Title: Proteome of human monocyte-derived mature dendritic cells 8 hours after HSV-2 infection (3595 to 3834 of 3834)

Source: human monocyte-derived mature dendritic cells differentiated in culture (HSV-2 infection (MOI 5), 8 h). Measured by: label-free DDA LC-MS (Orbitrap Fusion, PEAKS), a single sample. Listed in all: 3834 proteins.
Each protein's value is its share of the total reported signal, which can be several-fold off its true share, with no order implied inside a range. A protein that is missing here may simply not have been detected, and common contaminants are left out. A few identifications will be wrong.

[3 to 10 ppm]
• ACSF3 (Malonate--CoA ligase ACSF3, mitochondrial)
• AMDHD2 (N-acetylglucosamine-6-phosphate deacetylase)
• ARHGAP9 (Rho GTPase-activating protein 9)
• ARHGEF18 (Rho guanine nucleotide exchange factor 18)
• C19orf25 (UPF0449 protein C19orf25)
• CACUL1 (CDK2-associated and cullin domain-containing protein 1)
• CASP6 (Caspase-6)
• CCNDBP1 (Cyclin-D1-binding protein 1)
• CLYBL (Citramalyl-CoA lyase, mitochondrial)
• CRTC2 (CREB-regulated transcription coactivator 2)
• CWC22 (Pre-mRNA-splicing factor CWC22 homolog)
• DDX24 (ATP-dependent RNA helicase DDX24)
• DOCK1 (Dedicator of cytokinesis protein 1)
• FBXO30 (F-box only protein 30)
• FBXW11 (F-box/WD repeat-containing protein 11)
• GALNT12 (Polypeptide N-acetylgalactosaminyltransferase 12)
• GATAD2B (Transcriptional repressor p66-beta)
• GRN (Progranulin)
• HDDC2 (5'-deoxynucleotidase HDDC2)
• MAN1A1 (Mannosyl-oligosaccharide 1,2-alpha-mannosidase IA)
• MBD2 (Methyl-CpG-binding domain protein 2)
• MKL1 (MKL/myocardin-like protein 1)
• MPI (Mannose-6-phosphate isomerase)
• MT-ND4 (NADH-ubiquinone oxidoreductase chain 4)
• MZT2B (Mitotic-spindle organizing protein 2B)
• NEDD1 (Protein NEDD1)
• NELFCD (Negative elongation factor C/D)
• PCM1 (Pericentriolar material 1 protein)
• PDE4A (3',5'-cyclic-AMP phosphodiesterase 4A)
• POLR2I (DNA-directed RNA polymerase II subunit RPB9)
• PPP1R10 (Serine/threonine-protein phosphatase 1 regulatory subunit 10)
• PUM1 (Pumilio homolog 1)
• RAB29 (Ras-related protein Rab-7L1)
• RBM42 (RNA-binding protein 42)
• RNASEL (2-5A-dependent ribonuclease)
• SCO2 (Protein SCO2 homolog, mitochondrial)
• STK3 (Serine/threonine-protein kinase 3)
• TFIP11 (Tuftelin-interacting protein 11)
• THOC3 (THO complex subunit 3)
• TRAF3IP3 (TRAF3-interacting JNK-activating modulator)
• TRAPPC5 (Trafficking protein particle complex subunit 5)
• UPF2 (Regulator of nonsense transcripts 2)
• WDR91 (WD repeat-containing protein 91)
• ZW10 (Centromere/kinetochore protein zw10 homolog)

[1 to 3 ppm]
• A0A1B0GVI7 (Aryl hydrocarbon receptor)
• AARS2 (Alanine--tRNA ligase, mitochondrial)
• AASDHPPT (L-aminoadipate-semialdehyde dehydrogenase-phosphopantetheinyl transferase)
• ABCB8 (Mitochondrial potassium channel ATP-binding subunit)
• AFMID (Kynurenine formamidase)
• AGTPBP1 (Cytosolic carboxypeptidase 1)
• AHNAK2 (Protein AHNAK2)
• ANXA3 (Annexin A3)
• APOO (MICOS complex subunit)
• ARHGAP12 (ARHGAP12 protein)
• ARHGAP45 (Rho GTPase-activating protein 45)
• ARNT (Aryl hydrocarbon receptor nuclear translocator)
• ASNS (Asparagine synthetase [glutamine-hydrolyzing])
• ATG16L1 (Autophagy-related protein 16-1)
• ATG2A (Autophagy-related protein 2 homolog A)
• ATG2B (Autophagy-related protein 2 homolog B)
• ATL1 (Atlastin-1)
• ATP13A3 (Polyamine-transporting ATPase 13A3)
• B3GLCT (Beta-1,3-glucosyltransferase)
• BAG4 (BAG family molecular chaperone regulator 4)
• BCS1L (Mitochondrial chaperone BCS1)
• BOD1L1 (Biorientation of chromosomes in cell division protein 1-like 1)
• C2CD2L (Phospholipid transfer protein C2CD2L)
• CASP10 (Caspase-10)
• CD226 (CD226 antigen)
• CDC34 (Ubiquitin-conjugating enzyme E2 R1)
• CDK9 (Cyclin-dependent kinase 9)
• CEP350 (Centrosome-associated protein 350)
• CETN2 (Centrin-2)
• CLEC16A (Protein CLEC16A)
• CNOT10 (CCR4-NOT transcription complex subunit 10)
• CPNE8 (Copine-8)
• CTCF (Transcriptional repressor CTCF)
• CTNNA2 (Catenin alpha-2)
• DAB2 (Disabled homolog 2)
• DDX18 (ATP-dependent RNA helicase DDX18)
• DHX36 (ATP-dependent DNA/RNA helicase DHX36)
• DICER1 (Endoribonuclease Dicer)
• DNAJC1 (DnaJ homolog subfamily C member 1)
• DNAJC10 (DnaJ homolog subfamily C member 10)
• DOK3 (Docking protein 3)
• DST (Dystonin)
• EDEM1 (ER degradation-enhancing alpha-mannosidase-like protein 1)
• EED (Polycomb protein EED)
• ELF1 (ETS-related transcription factor Elf-1)
• EMC3 (ER membrane protein complex subunit 3)
• EP400 (E1A-binding protein p400)
• ERBIN (Erbin)
• EXOC5 (Exocyst complex component 5)
• EXOSC3 (Exosome complex component RRP40)
• FBLL1 (RNA 2'-O-methyltransferase FBLL1)
• FLAD1 (FAD synthase)
• FNBP4 (Formin-binding protein 4)
• FYB1 (FYN-binding protein 1)
• GAS6 (Growth arrest-specific protein 6)
• GPALPP1 (GPALPP motifs-containing protein 1)
• GPCPD1 (Glycerophosphocholine phosphodiesterase GPCPD1)
• HDHD2 (Haloacid dehalogenase-like hydrolase domain-containing protein 2)
• HEATR6 (HEAT repeat-containing protein 6)
• HERC1 (Probable E3 ubiquitin-protein ligase HERC1)
• HPS6 (BLOC-2 complex member HPS6)
• HYCC1 (Hyccin)
• INTS6 (Integrator complex subunit 6)
• ITGA3 (Integrin alpha-3)
• ITPKB (Inositol-trisphosphate 3-kinase B)
• JAK1 (Tyrosine-protein kinase JAK1)
• JAML (Junctional adhesion molecule-like)
• KAT7 (Histone acetyltransferase KAT7)
• KBTBD11 (Kelch repeat and BTB domain-containing protein 11)
• KCNQ1 (Potassium voltage-gated channel subfamily KQT member 1)
• KDM2B (Lysine-specific demethylase 2B)
• KHNYN (Protein KHNYN)
• KIAA0100 (KIAA0100 isoform CRA_a)
• KLC4 (Kinesin light chain 4)
• KRI1 (Protein KRI1 homolog)
• LAT2 (Linker for activation of T-cells family member 2)
• LCP2 (Lymphocyte cytosolic protein 2)
• LENG8 (Leukocyte receptor cluster member 8)
• LYPLAL1 (Lysophospholipase-like protein 1)
• MAP2K3 (Dual specificity mitogen-activated protein kinase kinase 3)
• MAP4K2 (Mitogen-activated protein kinase kinase kinase kinase 2)
• MED1 (Mediator of RNA polymerase II transcription subunit 1)
• MED13 (Mediator of RNA polymerase II transcription subunit 13)
• MED24 (Mediator of RNA polymerase II transcription subunit 24)
• MLKL (Mixed lineage kinase domain-like protein)
• MRPL2 (Large ribosomal subunit protein uL2m)
• MSH2 (DNA mismatch repair protein Msh2)
• MTFR1L (Mitochondrial fission regulator 1-like)
• MTM1 (Myotubularin)
• NACA4P (Putative nascent polypeptide-associated complex subunit alpha-like protein)
• NAGLU (Alpha-N-acetylglucosaminidase)
• NAPB (Beta-soluble NSF attachment protein)
• NCOR2 (Nuclear receptor corepressor 2)
• NPC1 (NPC intracellular cholesterol transporter 1)
• OSBPL2 (Oxysterol-binding protein-related protein 2)
• PAXBP1 (PAX3- and PAX7-binding protein 1)
• PCIF1 (mRNA (2'-O-methyladenosine-N(6)-)-methyltransferase)
• PELO (Protein pelota homolog)
• PFKM (ATP-dependent 6-phosphofructokinase, muscle type)
• PHF21A (PHD finger protein 21A)
• PHF3 (PHD finger protein 3)
• PHF6 (PHD finger protein 6)
• PMM1 (Phosphomannomutase 1)
• POTEI (POTE ankyrin domain family member I)
• PPCDC (Phosphopantothenoylcysteine decarboxylase)
• PPM1L (Protein phosphatase 1L)
• PRPF39 (Pre-mRNA-processing factor 39)
• PSME4 (Proteasome activator complex subunit 4)
• PUS1 (tRNA pseudouridine synthase)
• RALBP1 (RalA-binding protein 1)
• RAPGEF6 (Rap guanine nucleotide exchange factor 6)
• RARS2 (Probable arginine--tRNA ligase, mitochondrial)
• RASAL1 (RasGAP-activating-like protein 1)
• RFXAP (Regulatory factor X-associated protein)
• RGS14 (Regulator of G-protein signaling 14)
• RHBDD1 (Rhomboid-related protein 4)
• RIMOC1 (RAB7A-interacting MON1-CCZ1 complex subunit 1)
• RMDN2 (Regulator of microtubule dynamics protein 2)
• SCARB1 (SCARB1 protein)
• SH3BP5L (SH3 domain-binding protein 5-like)
• SIK2 (Serine/threonine-protein kinase SIK2)
• SLC12A6 (Solute carrier family 12 member 6)
• SLC38A10 (Solute carrier family 38 member 10)
• SMARCA4 (SWI/SNF-related matrix-associated actin-dependent regulator of chromatin subfamily A member 4)
• SMCR8 (Guanine nucleotide exchange protein SMCR8)
• SMPD4 (Sphingomyelin phosphodiesterase 4)
• SPAST (Spastin)
• STRADA (STE20-related kinase adapter protein alpha)
• SYNE3 (Nesprin-3)
• TAOK1 (Serine/threonine-protein kinase TAO1)
• TARS2 (Threonine--tRNA ligase, mitochondrial)
• TBC1D17 (TBC1 domain family member 17)
• TBC1D2B (TBC1 domain family member 2B)
• TECPR1 (Tectonin beta-propeller repeat-containing protein 1)
• TERF2 (Telomeric repeat-binding factor 2)
• TJAP1 (Tight junction-associated protein 1)
• TNRC11 (Mediator of RNA polymerase II transcription subunit 12)
• TPCN1 (Two pore calcium channel protein 1)
• TRAPPC13 (Trafficking protein particle complex subunit 13)
• TRIP11 (Thyroid receptor-interacting protein 11)
• TRM2 (Tripartite terminase subunit 2) from Human herpesvirus 1
• TTC39A (HCG40295 isoform CRA_d)
• TTC39B (Tetratricopeptide repeat protein 39B)
• UBE2J1 (Ubiquitin-conjugating enzyme E2 J1)
• UBR1 (E3 ubiquitin-protein ligase UBR1)
• UL36 (Large tegument protein deneddylase) from Human herpesvirus 1
• UL8 (DNA helicase/primase complex-associated protein) from Human herpesvirus 1
• UVRAG (UV radiation resistance-associated gene protein)
• WDR4 (tRNA (guanine-N(7)-)-methyltransferase non-catalytic subunit WDR4)
• WDR45 (WD repeat domain phosphoinositide-interacting protein 4)
• WHAMM (WASP homolog-associated protein with actin, membranes and microtubules)
• XAB2 (Pre-mRNA-splicing factor SYF1)
• YIPF3 (Protein YIPF3)
• ZC3H15 (Zinc finger CCCH domain-containing protein 15)
• ZC3H7A (Zinc finger CCCH domain-containing protein 7A)
• ZER1 (Protein zer-1 homolog)
• ZNF865 (Zinc finger protein 865)

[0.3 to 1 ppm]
• ACAP1 (Arf-GAP with coiled-coil, ANK repeat and PH domain-containing protein 1)
• AHCTF1 (Protein ELYS)
• AP4E1 (AP-4 complex subunit epsilon-1)
• ATP4A (Potassium-transporting ATPase alpha chain 1)
• CCDC28B (Coiled-coil domain-containing protein 28B)
• DGKQ (Diacylglycerol kinase)
• ELAC2 (ElaC homolog 2 (E. coli) isoform CRA_a)
• ELP1 (Elongator complex protein 1)
• GBA2 (Non-lysosomal glucosylceramidase)
• GOLGA4 (Golgin subfamily A member 4)
• HIVEP1 (Zinc finger protein 40)
• INTS4 (Integrator complex subunit 4)
• IREB2 (Iron-responsive element-binding protein 2)
• KIF21A (Kinesin-like protein KIF21A)
• LUC7L (Putative RNA-binding protein Luc7-like 1)
• MOV10 (Mov10 Moloney leukemia virus 10 homolog (Mouse) isoform CRA_a)
• MRPL47 (Large ribosomal subunit protein uL29m)
• MYBBP1A (Myb-binding protein 1A)
• OCRL (Inositol polyphosphate 5-phosphatase OCRL)
• OSBPL1A (Oxysterol-binding protein-related protein 1)
• PIK3CB (Phosphatidylinositol 4,5-bisphosphate 3-kinase catalytic subunit beta isoform)
• RINT1 (RAD50-interacting protein 1)
• RTF2 (Replication termination factor 2)
• RWDD4 (RWD domain-containing protein 4)
• SECISBP2L (Selenocysteine insertion sequence-binding protein 2-like)
• SLC1A5 (Neutral amino acid transporter B(0))
• SLC30A5 (Proton-coupled zinc antiporter SLC30A5)
• SP100 (Nuclear autoantigen Sp-100)
• SRGAP1 (SLIT-ROBO Rho GTPase-activating protein 1)
• SYNJ1 (Synaptojanin-1)
• TCEB3 (Elongin-A)
• TGFBRAP1 (Transforming growth factor-beta receptor-associated protein 1)
• VPS50 (Syndetin)
• WDR18 (WD repeat-containing protein 18)

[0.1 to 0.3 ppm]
• CUX1 (Homeobox protein cut-like 1)
• IGSF3 (Immunoglobulin superfamily member 3)
• TAF4 (Transcription initiation factor TFIID subunit 4)

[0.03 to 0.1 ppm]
• CC2D1A (Coiled-coil and C2 domain-containing protein 1A)
• MPRIP (Myosin phosphatase Rho-interacting protein)